## Saccharomyces cerevisiae DYN1 Dynein heavy chain, cytoplasmic

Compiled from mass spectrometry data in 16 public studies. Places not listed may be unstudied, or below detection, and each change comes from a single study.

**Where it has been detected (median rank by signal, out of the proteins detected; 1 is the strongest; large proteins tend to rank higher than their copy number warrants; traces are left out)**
• cultured cells | no. 1600 of 3900 (12 studies, middle half 1100 to 1900)

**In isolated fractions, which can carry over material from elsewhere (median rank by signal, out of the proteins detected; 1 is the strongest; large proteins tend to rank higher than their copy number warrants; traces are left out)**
• cultured cells, chromatin | no. 1100 of 4600 (1 study)
• cultured cells, nucleus | no. 960 of 3400 (1 study)

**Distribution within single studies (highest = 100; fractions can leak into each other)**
• fractions of cultured cells: carbonate-washed membranes 100, ER membranes, Rtn1 immunoisolation 91, crude membranes 55, whole 35

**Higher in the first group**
• nitrogen limitation (C/N 50) vs carbon limitation — Saccharomyces cerevisiae chemostat cultures at dilution rate 0.2 per hour — 1.3× (n=2)

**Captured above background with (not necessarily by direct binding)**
• Lsm1-TAP pull-down vs total extract — TAP-tag purifications from Saccharomyces cerevisiae cells vs total protein extract of Saccharomyces cerevisiae cells — 40× (n=3)
• Lsm7-TAP pull-down vs total extract — TAP-tag purifications from Saccharomyces cerevisiae cells vs total protein extract of Saccharomyces cerevisiae cells — 43× (n=3)
• Pab1-TAP pull-down vs total extract — TAP-tag purifications from Saccharomyces cerevisiae cells vs total protein extract of Saccharomyces cerevisiae cells — 54× (n=3)
• Pat1-TAP pull-down vs total extract — TAP-tag purifications from Saccharomyces cerevisiae cells vs total protein extract of Saccharomyces cerevisiae cells — 37× (n=3)

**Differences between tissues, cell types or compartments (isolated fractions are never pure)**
• Elo3-isolated ER membranes vs whole cell lysate — Saccharomyces cerevisiae cells expressing Elo3 bait grown in SCD complete medium — 1.4× higher (n=3)
• Rtn1-isolated ER membranes vs whole cell lysate — Saccharomyces cerevisiae cells expressing Rtn1 bait grown in SCD complete medium — 1.4× higher (n=3)